== Polar metabolite changes in ATF4-knockout human U2OS cells 8 hours after synthetic PERK activation ==

These U2OS osteosarcoma cells lack ATF4 and carry an engineered PERK kinase that AP20187 switches on, activating the integrated stress response through eIF2α phosphorylation. Comparing treated knockout cells with vehicle-treated knockout cells separates ATF4-independent effects of the stress response from those that need ATF4. Cells were treated for 8 hours.

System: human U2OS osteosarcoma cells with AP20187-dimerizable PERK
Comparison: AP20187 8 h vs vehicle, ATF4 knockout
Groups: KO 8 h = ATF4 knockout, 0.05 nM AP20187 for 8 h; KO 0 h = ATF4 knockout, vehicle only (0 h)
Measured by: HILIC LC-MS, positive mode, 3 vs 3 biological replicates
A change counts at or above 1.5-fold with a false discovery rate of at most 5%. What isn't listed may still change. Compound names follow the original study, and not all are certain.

Of 139 compounds tested, none was higher and 1 lower in “KO 8 h” than in “KO 0 h”.

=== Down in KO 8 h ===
N-Acetylmethionine: 1.7x, 3/3 agree, q=0.03.

N-acetylmethionine decreases, and a similar fall is seen at 24 hours in cells with intact ATF4.